Title: Proteome of SARS-CoV-2-infected human Caco-2 cells at 2 h (1 to 161 of 4517)

Caco-2 human colorectal adenocarcinoma cells were infected with SARS-CoV-2 and left untreated, then harvested 2 h after infection. They served as the infected, untreated reference in a study of antiviral herbal infusions.

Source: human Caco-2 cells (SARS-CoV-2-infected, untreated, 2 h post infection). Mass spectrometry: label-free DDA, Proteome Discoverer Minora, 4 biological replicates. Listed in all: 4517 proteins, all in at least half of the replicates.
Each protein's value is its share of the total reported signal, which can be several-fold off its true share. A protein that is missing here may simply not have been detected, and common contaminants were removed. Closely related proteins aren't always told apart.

{"rank": 1, "gene name": "KRT8", "accession": "P05787", "description": "Keratin, type II cytoskeletal 8", "amount (%)": 2.9}
{"rank": 2, "gene name": "KRT18", "accession": "P05783", "description": "Keratin, type I cytoskeletal 18", "amount (%)": 2.6}
{"rank": 3, "gene name": "HSPD1", "accession": "P10809", "description": "60 kDa heat shock protein, mitochondrial", "amount (%)": 1.9}
{"rank": 4, "gene name": "H4C1", "accession": "P62805", "description": "Histone H4", "amount (%)": 1.5}
{"rank": 5, "gene name": "GAPDH", "accession": "P04406", "description": "Glyceraldehyde-3-phosphate dehydrogenase", "amount (%)": 1.1}
{"rank": 6, "gene name": "NPM1", "accession": "P06748", "description": "Nucleophosmin", "amount (%)": 0.93}
{"rank": 7, "gene name": "LDHB", "accession": "P07195", "description": "L-lactate dehydrogenase B chain", "amount (%)": 0.87}
{"rank": 8, "gene name": "H1-3", "accession": "P16402", "description": "Histone H1.3", "amount (%)": 0.84}
{"rank": 9, "gene name": "ANXA2", "accession": "P07355", "description": "Annexin A2", "amount (%)": 0.81}
{"rank": 10, "gene name": "KRT19", "accession": "P08727", "description": "Keratin, type I cytoskeletal 19", "amount (%)": 0.78}
{"rank": 11, "gene name": "FLNB", "accession": "O75369", "description": "Filamin-B", "amount (%)": 0.72}
{"rank": 12, "gene name": "HSPA8", "accession": "P11142", "description": "Heat shock cognate 71 kDa protein", "amount (%)": 0.71}
{"rank": 13, "gene name": "ACTB", "accession": "P60709", "description": "Actin, cytoplasmic 1", "amount (%)": 0.64}
{"rank": 14, "gene name": "AHNAK", "accession": "Q09666", "description": "Neuroblast differentiation-associated protein AHNAK", "amount (%)": 0.64}
{"rank": 15, "gene name": "HSPE1", "accession": "P61604", "description": "10 kDa heat shock protein, mitochondrial", "amount (%)": 0.62}
{"rank": 16, "gene name": "TPI1", "accession": "P60174", "description": "Triosephosphate isomerase", "amount (%)": 0.6}
{"rank": 17, "gene name": "HSPA5", "accession": "P11021", "description": "Endoplasmic reticulum chaperone BiP", "amount (%)": 0.56}
{"rank": 18, "gene name": "PKM", "accession": "P14618", "description": "Pyruvate kinase PKM", "amount (%)": 0.54}
{"rank": 19, "gene name": "H2AC20", "accession": "Q16777", "description": "Histone H2A type 2-C", "amount (%)": 0.54}
{"rank": 20, "gene name": "EEF2", "accession": "P13639", "description": "Elongation factor 2", "amount (%)": 0.54}
{"rank": 21, "gene name": "HSPA9", "accession": "P38646", "description": "Stress-70 protein, mitochondrial", "amount (%)": 0.5}
{"rank": 22, "gene name": "HSP90B1", "accession": "P14625", "description": "Endoplasmin", "amount (%)": 0.5}
{"rank": 23, "gene name": "BAG6", "accession": "P46379", "description": "Large proline-rich protein BAG6", "amount (%)": 0.48}
{"rank": 24, "gene name": "NCL", "accession": "P19338", "description": "Nucleolin", "amount (%)": 0.48}
{"rank": 25, "gene name": "FASN", "accession": "P49327", "description": "Fatty acid synthase", "amount (%)": 0.47}
{"rank": 26, "gene name": "EEF1A1", "accession": "P68104", "description": "Elongation factor 1-alpha 1", "amount (%)": 0.47}
{"rank": 27, "gene name": "HSP90AA1", "accession": "P07900", "description": "Heat shock protein HSP 90-alpha", "amount (%)": 0.47}
{"rank": 28, "gene name": "FLNA", "accession": "P21333", "description": "Filamin-A", "amount (%)": 0.47}
{"rank": 29, "gene name": "HSP90AB1", "accession": "P08238", "description": "Heat shock protein HSP 90-beta", "amount (%)": 0.45}
{"rank": 30, "gene name": "SPTAN1", "accession": "Q13813", "description": "Spectrin alpha chain, non-erythrocytic 1", "amount (%)": 0.44}
{"rank": 31, "gene name": "PDIA3", "accession": "P30101", "description": "Protein disulfide-isomerase A3", "amount (%)": 0.43}
{"rank": 32, "gene name": "LDHA", "accession": "P00338", "description": "L-lactate dehydrogenase A chain", "amount (%)": 0.41}
{"rank": 33, "gene name": "ENO1", "accession": "P06733", "description": "Alpha-enolase", "amount (%)": 0.39}
{"rank": 34, "gene name": "YWHAE", "accession": "P62258", "description": "14-3-3 protein epsilon", "amount (%)": 0.38}
{"rank": 35, "gene name": "HNRNPA1", "accession": "P09651", "description": "Heterogeneous nuclear ribonucleoprotein A1", "amount (%)": 0.38}
{"rank": 36, "gene name": "LRPPRC", "accession": "P42704", "description": "Leucine-rich PPR motif-containing protein, mitochondrial", "amount (%)": 0.37}
{"rank": 37, "gene name": "ATP5F1B", "accession": "P06576", "description": "ATP synthase F(1) complex subunit beta, mitochondrial", "amount (%)": 0.36}
{"rank": 38, "gene name": "HNRNPA2B1", "accession": "P22626", "description": "Heterogeneous nuclear ribonucleoproteins A2/B1", "amount (%)": 0.36}
{"rank": 39, "gene name": "EEF1G", "accession": "P26641", "description": "Elongation factor 1-gamma", "amount (%)": 0.35}
{"rank": 40, "gene name": "ACTN4", "accession": "O43707", "description": "Alpha-actinin-4", "amount (%)": 0.35}
{"rank": 41, "gene name": "ALDOA", "accession": "P04075", "description": "Fructose-bisphosphate aldolase A", "amount (%)": 0.35}
{"rank": 42, "gene name": "P4HB", "accession": "P07237", "description": "Protein disulfide-isomerase", "amount (%)": 0.35}
{"rank": 43, "gene name": "BTF3", "accession": "P20290", "description": "Transcription factor BTF3", "amount (%)": 0.34}
{"rank": 44, "gene name": "ATP5F1A", "accession": "P25705", "description": "ATP synthase F(1) complex subunit alpha, mitochondrial", "amount (%)": 0.33}
{"rank": 45, "gene name": "LGALS3", "accession": "P17931", "description": "Galectin-3", "amount (%)": 0.33}
{"rank": 46, "gene name": "AHCY", "accession": "P23526", "description": "Adenosylhomocysteinase", "amount (%)": 0.33}
{"rank": 47, "gene name": "HNRNPK", "accession": "P61978", "description": "Heterogeneous nuclear ribonucleoprotein K", "amount (%)": 0.32}
{"rank": 48, "gene name": "PGK1", "accession": "P00558", "description": "Phosphoglycerate kinase 1", "amount (%)": 0.32}
{"rank": 49, "gene name": "H2BC18", "accession": "Q5QNW6", "description": "Histone H2B type 2-F", "amount (%)": 0.31}
{"rank": 50, "gene name": "CKB", "accession": "P12277", "description": "Creatine kinase B-type", "amount (%)": 0.3}
{"rank": 51, "gene name": "SPTBN1", "accession": "Q01082", "description": "Spectrin beta chain, non-erythrocytic 1", "amount (%)": 0.3}
{"rank": 52, "gene name": "H1-5", "accession": "P16401", "description": "Histone H1.5", "amount (%)": 0.29}
{"rank": 53, "gene name": "MDH2", "accession": "P40926", "description": "Malate dehydrogenase, mitochondrial", "amount (%)": 0.28}
{"rank": 54, "gene name": "VIL1", "accession": "P09327", "description": "Villin-1", "amount (%)": 0.27}
{"rank": 55, "gene name": "KPNB1", "accession": "Q14974", "description": "Importin subunit beta-1", "amount (%)": 0.27}
{"rank": 56, "gene name": "CLTC", "accession": "Q00610", "description": "Clathrin heavy chain 1", "amount (%)": 0.27}
{"rank": 57, "gene name": "RPS4X", "accession": "P62701", "description": "Small ribosomal subunit protein eS4, X isoform", "amount (%)": 0.27}
{"rank": 58, "gene name": "PRDX6", "accession": "P30041", "description": "Peroxiredoxin-6", "amount (%)": 0.25}
{"rank": 59, "gene name": "XRCC6", "accession": "P12956", "description": "X-ray repair cross-complementing protein 6", "amount (%)": 0.25}
{"rank": 60, "gene name": "CCT8", "accession": "P50990", "description": "T-complex protein 1 subunit theta", "amount (%)": 0.25}
{"rank": 61, "gene name": "ATP1A1", "accession": "P05023", "description": "Sodium/potassium-transporting ATPase subunit alpha-1", "amount (%)": 0.24}
{"rank": 62, "gene name": "TKT", "accession": "P29401", "description": "Transketolase", "amount (%)": 0.24}
{"rank": 63, "gene name": "MYH9", "accession": "P35579", "description": "Myosin-9", "amount (%)": 0.24}
{"rank": 64, "gene name": "CANX", "accession": "P27824", "description": "Calnexin", "amount (%)": 0.24}
{"rank": 65, "gene name": "SET", "accession": "Q01105", "description": "Protein SET", "amount (%)": 0.24}
{"rank": 66, "gene name": "SERPINH1", "accession": "P50454", "description": "Serpin H1", "amount (%)": 0.23}
{"rank": 67, "gene name": "PHB1", "accession": "P35232", "description": "Prohibitin 1", "amount (%)": 0.23}
{"rank": 68, "gene name": "RPL7", "accession": "P18124", "description": "Large ribosomal subunit protein uL30", "amount (%)": 0.23}
{"rank": 69, "gene name": "RPS3", "accession": "P23396", "description": "Small ribosomal subunit protein uS3", "amount (%)": 0.22}
{"rank": 70, "gene name": "HSPA4", "accession": "P34932", "description": "Heat shock 70 kDa protein 4", "amount (%)": 0.22}
{"rank": 71, "gene name": "RPL6", "accession": "Q02878", "description": "Large ribosomal subunit protein eL6", "amount (%)": 0.22}
{"rank": 72, "gene name": "RPL7A", "accession": "P62424", "description": "Large ribosomal subunit protein eL8", "amount (%)": 0.22}
{"rank": 73, "gene name": "CSE1L", "accession": "P55060", "description": "Exportin-2", "amount (%)": 0.22}
{"rank": 74, "gene name": "PFN1", "accession": "P07737", "description": "Profilin-1", "amount (%)": 0.22}
{"rank": 75, "gene name": "RPL4", "accession": "P36578", "description": "Large ribosomal subunit protein uL4", "amount (%)": 0.22}
{"rank": 76, "gene name": "ATIC", "accession": "P31939", "description": "Bifunctional purine biosynthesis protein ATIC", "amount (%)": 0.21}
{"rank": 77, "gene name": "DSP", "accession": "P15924", "description": "Desmoplakin", "amount (%)": 0.21}
{"rank": 78, "gene name": "GLUD1", "accession": "P00367", "description": "Glutamate dehydrogenase 1, mitochondrial", "amount (%)": 0.21}
{"rank": 79, "gene name": "RPLP0", "accession": "P05388", "description": "Large ribosomal subunit protein uL10", "amount (%)": 0.21}
{"rank": 80, "gene name": "CCT3", "accession": "P49368", "description": "T-complex protein 1 subunit gamma", "amount (%)": 0.21}
{"rank": 81, "gene name": "PRKDC", "accession": "P78527", "description": "DNA-dependent protein kinase catalytic subunit", "amount (%)": 0.21}
{"rank": 82, "gene name": "HNRNPU", "accession": "Q00839", "description": "Heterogeneous nuclear ribonucleoprotein U", "amount (%)": 0.2}
{"rank": 83, "gene name": "CCT7", "accession": "Q99832", "description": "T-complex protein 1 subunit eta", "amount (%)": 0.2}
{"rank": 84, "gene name": "RACK1", "accession": "P63244", "description": "Small ribosomal subunit protein RACK1", "amount (%)": 0.2}
{"rank": 85, "gene name": "PLEC", "accession": "Q15149", "description": "Plectin", "amount (%)": 0.2}
{"rank": 86, "gene name": "RPS9", "accession": "P46781", "description": "Small ribosomal subunit protein uS4", "amount (%)": 0.2}
{"rank": 87, "gene name": "VDAC1", "accession": "P21796", "description": "Non-selective voltage-gated ion channel VDAC1", "amount (%)": 0.19}
{"rank": 88, "gene name": "CCT2", "accession": "P78371", "description": "T-complex protein 1 subunit beta", "amount (%)": 0.19}
{"rank": 89, "gene name": "RPSA", "accession": "P08865", "description": "Small ribosomal subunit protein uS2", "amount (%)": 0.19}
{"rank": 90, "gene name": "CLIC1", "accession": "O00299", "description": "Chloride intracellular channel protein 1", "amount (%)": 0.18}
{"rank": 91, "gene name": "XRCC5", "accession": "P13010", "description": "X-ray repair cross-complementing protein 5", "amount (%)": 0.18}
{"rank": 92, "gene name": "TUFM", "accession": "P49411", "description": "Elongation factor Tu, mitochondrial", "amount (%)": 0.18}
{"rank": 93, "gene name": "DYNC1H1", "accession": "Q14204", "description": "Cytoplasmic dynein 1 heavy chain 1", "amount (%)": 0.18}
{"rank": 94, "gene name": "TUBB", "accession": "P07437", "description": "Tubulin beta chain", "amount (%)": 0.18}
{"rank": 95, "gene name": "HNRNPC", "accession": "P07910", "description": "Heterogeneous nuclear ribonucleoproteins C1/C2", "amount (%)": 0.18}
{"rank": 96, "gene name": "YWHAZ", "accession": "P63104", "description": "14-3-3 protein zeta/delta", "amount (%)": 0.18}
{"rank": 97, "gene name": "IGF2BP1", "accession": "Q9NZI8", "description": "Insulin-like growth factor 2 mRNA-binding protein 1", "amount (%)": 0.18}
{"rank": 98, "gene name": "RPS2", "accession": "P15880", "description": "Small ribosomal subunit protein uS5", "amount (%)": 0.18}
{"rank": 99, "gene name": "FLNC", "accession": "Q14315", "description": "Filamin-C", "amount (%)": 0.18}
{"rank": 100, "gene name": "VCP", "accession": "P55072", "description": "Transitional endoplasmic reticulum ATPase", "amount (%)": 0.17}
{"rank": 101, "gene name": "UBA1", "accession": "P22314", "description": "Ubiquitin-like modifier-activating enzyme 1", "amount (%)": 0.17}
{"rank": 102, "gene name": "DDX21", "accession": "Q9NR30", "description": "Nucleolar RNA helicase 2", "amount (%)": 0.17}
{"rank": 103, "gene name": "RAN", "accession": "P62826", "description": "GTP-binding nuclear protein Ran", "amount (%)": 0.17}
{"rank": 104, "gene name": "CCT5", "accession": "P48643", "description": "T-complex protein 1 subunit epsilon", "amount (%)": 0.17}
{"rank": 105, "gene name": "EEF1B2", "accession": "P24534", "description": "Elongation factor 1-beta", "amount (%)": 0.17}
{"rank": 106, "gene name": "TCP1", "accession": "P17987", "description": "T-complex protein 1 subunit alpha", "amount (%)": 0.16}
{"rank": 107, "gene name": "RPS3A", "accession": "P61247", "description": "Small ribosomal subunit protein eS1", "amount (%)": 0.16}
{"rank": 108, "gene name": "CCT4", "accession": "P50991", "description": "T-complex protein 1 subunit delta", "amount (%)": 0.16}
{"rank": 109, "gene name": "TFRC", "accession": "P02786", "description": "Transferrin receptor protein 1", "amount (%)": 0.16}
{"rank": 110, "gene name": "HSPA1B", "accession": "P0DMV9", "description": "Heat shock 70 kDa protein 1B", "amount (%)": 0.16}
{"rank": 111, "gene name": "PHB2", "accession": "Q99623", "description": "Prohibitin-2", "amount (%)": 0.16}
{"rank": 112, "gene name": "PDIA6", "accession": "Q15084", "description": "Protein disulfide-isomerase A6", "amount (%)": 0.16}
{"rank": 113, "gene name": "PPIB", "accession": "P23284", "description": "Peptidyl-prolyl cis-trans isomerase B", "amount (%)": 0.16}
{"rank": 114, "gene name": "RPS11", "accession": "P62280", "description": "Small ribosomal subunit protein uS17", "amount (%)": 0.16}
{"rank": 115, "gene name": "GANAB", "accession": "Q14697", "description": "Neutral alpha-glucosidase AB", "amount (%)": 0.16}
{"rank": 116, "gene name": "GPI", "accession": "P06744", "description": "Glucose-6-phosphate isomerase", "amount (%)": 0.16}
{"rank": 117, "gene name": "RPL3", "accession": "P39023", "description": "Large ribosomal subunit protein uL3", "amount (%)": 0.16}
{"rank": 118, "gene name": "RPS18", "accession": "P62269", "description": "Small ribosomal subunit protein uS13", "amount (%)": 0.15}
{"rank": 119, "gene name": "CALR", "accession": "P27797", "description": "Calreticulin", "amount (%)": 0.15}
{"rank": 120, "gene name": "SKIC3", "accession": "Q6PGP7", "description": "Superkiller complex protein 3", "amount (%)": 0.15}
{"rank": 121, "gene name": "ANXA3", "accession": "P12429", "description": "Annexin A3", "amount (%)": 0.15}
{"rank": 122, "gene name": "SNRNP200", "accession": "O75643", "description": "U5 small nuclear ribonucleoprotein 200 kDa helicase", "amount (%)": 0.15}
{"rank": 123, "gene name": "AGR2", "accession": "O95994", "description": "Anterior gradient protein 2 homolog", "amount (%)": 0.15}
{"rank": 124, "gene name": "YWHAB", "accession": "P31946", "description": "14-3-3 protein beta/alpha", "amount (%)": 0.15}
{"rank": 125, "gene name": "STIP1", "accession": "P31948", "description": "Stress-induced-phosphoprotein 1", "amount (%)": 0.15}
{"rank": 126, "gene name": "CFL1", "accession": "P23528", "description": "Cofilin-1", "amount (%)": 0.15}
{"rank": 127, "gene name": "CCT6A", "accession": "P40227", "description": "T-complex protein 1 subunit zeta", "amount (%)": 0.15}
{"rank": 128, "gene name": "HMGB1", "accession": "P09429", "description": "High mobility group protein B1", "amount (%)": 0.14}
{"rank": 129, "gene name": "EEF1D", "accession": "P29692", "description": "Elongation factor 1-delta", "amount (%)": 0.14}
{"rank": 130, "gene name": "DHX9", "accession": "Q08211", "description": "ATP-dependent RNA helicase A", "amount (%)": 0.14}
{"rank": 131, "gene name": "RPLP2", "accession": "P05387", "description": "Large ribosomal subunit protein P2", "amount (%)": 0.14}
{"rank": 132, "gene name": "LRRC59", "accession": "Q96AG4", "description": "Leucine-rich repeat-containing protein 59", "amount (%)": 0.14}
{"rank": 133, "gene name": "PABPC1", "accession": "P11940", "description": "Polyadenylate-binding protein 1", "amount (%)": 0.14}
{"rank": 134, "gene name": "SSB", "accession": "P05455", "description": "Lupus La protein", "amount (%)": 0.14}
{"rank": 135, "gene name": "MTHFD1", "accession": "P11586", "description": "C-1-tetrahydrofolate synthase, cytoplasmic", "amount (%)": 0.14}
{"rank": 136, "gene name": "PA2G4", "accession": "Q9UQ80", "description": "Proliferation-associated protein 2G4", "amount (%)": 0.14}
{"rank": 137, "gene name": "RRBP1", "accession": "Q9P2E9", "description": "Ribosome-binding protein 1", "amount (%)": 0.14}
{"rank": 138, "gene name": "RPS25", "accession": "P62851", "description": "Small ribosomal subunit protein eS25", "amount (%)": 0.14}
{"rank": 139, "gene name": "ANXA4", "accession": "P09525", "description": "Annexin A4", "amount (%)": 0.14}
{"rank": 140, "gene name": "RPL10A", "accession": "P62906", "description": "Large ribosomal subunit protein uL1", "amount (%)": 0.14}
{"rank": 141, "gene name": "RPL23A", "accession": "P62750", "description": "Large ribosomal subunit protein uL23", "amount (%)": 0.13}
{"rank": 142, "gene name": "RPS16", "accession": "P62249", "description": "Small ribosomal subunit protein uS9", "amount (%)": 0.13}
{"rank": 143, "gene name": "RPS13", "accession": "P62277", "description": "Small ribosomal subunit protein uS15", "amount (%)": 0.13}
{"rank": 144, "gene name": "RPL18", "accession": "Q07020", "description": "Large ribosomal subunit protein eL18", "amount (%)": 0.13}
{"rank": 145, "gene name": "EZR", "accession": "P15311", "description": "Ezrin", "amount (%)": 0.13}
{"rank": 146, "gene name": "PDIA4", "accession": "P13667", "description": "Protein disulfide-isomerase A4", "amount (%)": 0.13}
{"rank": 147, "gene name": "RPN1", "accession": "P04843", "description": "Dolichyl-diphosphooligosaccharide--protein glycosyltransferase subunit 1", "amount (%)": 0.13}
{"rank": 148, "gene name": "LCP1", "accession": "P13796", "description": "Plastin-2", "amount (%)": 0.13}
{"rank": 149, "gene name": "H2BC20P", "accession": "Q6DN03", "description": "Putative histone H2B type 2-C", "amount (%)": 0.13}
{"rank": 150, "gene name": "RPS8", "accession": "P62241", "description": "Small ribosomal subunit protein eS8", "amount (%)": 0.13}
{"rank": 151, "gene name": "PPA1", "accession": "Q15181", "description": "Inorganic pyrophosphatase", "amount (%)": 0.13}
{"rank": 152, "gene name": "LMNA", "accession": "P02545", "description": "Prelamin-A/C", "amount (%)": 0.12}
{"rank": 153, "gene name": "WDR1", "accession": "O75083", "description": "WD repeat-containing protein 1", "amount (%)": 0.12}
{"rank": 154, "gene name": "EIF4A1", "accession": "P60842", "description": "Eukaryotic initiation factor 4A-I", "amount (%)": 0.12}
{"rank": 155, "gene name": "RPL12", "accession": "P30050", "description": "Large ribosomal subunit protein uL11", "amount (%)": 0.12}
{"rank": 156, "gene name": "LMNB1", "accession": "P20700", "description": "Lamin-B1", "amount (%)": 0.12}
{"rank": 157, "gene name": "EIF5A", "accession": "P63241", "description": "Eukaryotic translation initiation factor 5A-1", "amount (%)": 0.12}
{"rank": 158, "gene name": "SLC3A2", "accession": "P08195", "description": "Amino acid transporter heavy chain SLC3A2", "amount (%)": 0.12}
{"rank": 159, "gene name": "IQGAP1", "accession": "P46940", "description": "Ras GTPase-activating-like protein IQGAP1", "amount (%)": 0.12}
{"rank": 160, "gene name": "TLN1", "accession": "Q9Y490", "description": "Talin-1", "amount (%)": 0.12}
{"rank": 161, "gene name": "RPL5", "accession": "P46777", "description": "Large ribosomal subunit protein uL18", "amount (%)": 0.12}

This early after infection, the most abundant proteins are the same host keratins, chaperones, histones and glycolytic enzymes found in uninfected Caco-2 cells. No virus proteins rank among them.